5576362 (Heterogeneous nuclear ribonucleoprotein r), Aedes aegypti [A0A6I8T5U5]

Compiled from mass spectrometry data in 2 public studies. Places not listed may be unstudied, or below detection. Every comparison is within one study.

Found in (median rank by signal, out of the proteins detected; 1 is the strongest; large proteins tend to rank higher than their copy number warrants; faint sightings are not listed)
- testis (Aedes aegypti with Wolbachia pipientis) [rank 110 of 2400 (1 study)]
- Aag-2 cells [rank 390 of 1400 (1 study)]
- Aag-2 cells (Aedes aegypti with Chikungunya virus) [rank 370 of 1300 (1 study)]

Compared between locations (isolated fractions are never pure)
- Aedes aegypti; early embryo vs testis: quantified only in testis (n=3)